== Mus musculus Histone H2B type 1-A (H2bc1) ==

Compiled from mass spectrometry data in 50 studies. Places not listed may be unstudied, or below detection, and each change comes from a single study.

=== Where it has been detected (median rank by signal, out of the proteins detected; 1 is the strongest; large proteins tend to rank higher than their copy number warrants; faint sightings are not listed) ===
  blood myeloid cells	rank 1 of 6000 (1 study)
  neural progenitor cells	rank 3 of 6300 (1 study)
  round spermatids	rank 19 of 5200 (1 study)
  testis	rank 67 of 5900 (7 studies, 1 to 1500)
  colon (Mus musculus with Citrobacter rodentium)	rank 63 of 4700 (1 study)
  Th17 cells	rank 87 of 3100 (1 study)
  tendon	rank 77 of 2300 (1 study)
  feces	rank 140 of 990 (1 study)
  spermatogonia	rank 480 of 4600 (1 study)
  cortical GFP-negative cells	rank 580 of 3900 (2 studies, 360 to 800)
  oocytes	rank 660 of 3600 (4 studies, 100 to 2000)
  sperm	rank 1600 of 4600 (2 studies, 520 to 2700)
  1-cell embryo	rank 1700 of 2500 (1 study)
  blastocyst	rank 2500 of 5100 (2 studies, 2300 to 2700)
  late 2-cell embryo	rank 2600 of 5200 (2 studies, 2200 to 3000)
  Y1 cells	rank 2100 of 3400 (1 study)
  embryonic stem cells	rank 3100 of 6800 (7 studies, 1 to 5700)
  full-grown oocytes	rank 2200 of 3400 (1 study)
  late 1-cell embryo	rank 3100 of 5200 (2 studies, 3000 to 3200)
  MII oocytes	rank 3300 of 5200 (2 studies, 3000 to 3600)

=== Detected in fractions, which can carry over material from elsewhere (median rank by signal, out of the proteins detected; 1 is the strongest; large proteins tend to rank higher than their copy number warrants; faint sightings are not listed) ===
  embryonic stem cells, chromatin	rank 1 of 4200 (3 studies, 1 to 95)
  pachytene/diplotene/diakinesis spermatocytes, chromatin	rank 3 of 2000 (1 study)
  leptotene/zygotene spermatocytes, chromatin	rank 6 of 1700 (1 study)
  MC3T3-E1 cells, matrix vesicles	rank 92 of 1600 (1 study)
  embryonic stem cells, acid-extracted histones	rank 320 of 1200 (1 study)
  embryonic stem cells, nucleus	rank 890 of 4900 (2 studies, 690 to 1100)
  striatum, synaptosomes	rank 2200 of 7800 (1 study)

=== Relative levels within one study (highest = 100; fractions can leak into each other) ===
  blastocyst 100, morula 71, 8-cell embryo 71, late 2-cell embryo 50, down to late 1-cell embryo 44

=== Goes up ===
  decellularized extracellular matrix of colon from mice | DSS colitis day 38 vs healthy | 5.9× (n=5)
  decellularized extracellular matrix of colon from mice | DSS colitis day 80 vs healthy | 4.6× (n=5)
  mouse embryonic stem cells (E14TG2a) differentiated towards epiblast-like cells | 48 h of epiblast-like cell induction vs untreated | 3.3× (n=4)
  mouse embryonic stem cells (E14TG2a) differentiated towards epiblast-like cells | 72 h of epiblast-like cell induction vs untreated | 5.9× (n=4)
  mouse E14Tg2a embryonic stem cells | epiblast-like stem cells (72 h) vs 2iL ground state | quantified only in EpiLSC (n=3)
  mouse E14 embryonic stem cells | mTOR inhibitor (24 h) vs untreated | 4.5× (n=3)
  epiblast-like cells differentiated for 48 h from mouse J1 embryonic stem cells vs naive mouse J1 embryonic stem cells cultured in 2i/LIF | epiblast-like cells (48 h differentiation) vs naive embryonic stem cells, both wild type | 6.4× (n=3)
  liver of C57BL/6N-background mice | Apc/Smad4 intestinal cancer cachexia vs wild-type littermates, males | 2× (n=2)
  peptidisc membrane protein library from liver of mice | high-fat diet with ethanol in drinking water vs untreated | 4.6× (n=3)

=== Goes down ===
  cortical membrane fraction of female B6C3F1/J mice, reconstituted in peptidiscs | APP transgenic vs wild type, both vehicle-treated | 1.7× (n=3)
  matrix vesicles isolated from extracellular matrix of MC3T3-E1 mouse osteoblast cultures | day 21 vs day 7 of osteogenic differentiation | 2.2× (n=3)
  oocytes isolated from mouse ovaries | postnatal day 5 vs day 2 | 7.4× (n=6)
  oocytes isolated from mouse ovaries | postnatal day 10 vs day 5 | 1.8× (n=6)
  oocytes isolated from mouse ovaries | postnatal day 15 vs day 10 | 1.8× (n=6)

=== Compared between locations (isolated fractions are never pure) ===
  Mus musculus synaptic membranes | cerebellum vs hippocampus, males | 2.2× lower (n=4)
  Mus musculus | GFP-positive interneurons vs GFP-negative cells, both sham | 4× lower (n=6)
  Mus musculus membranes | lung vs liver | 8.6× higher (n=3)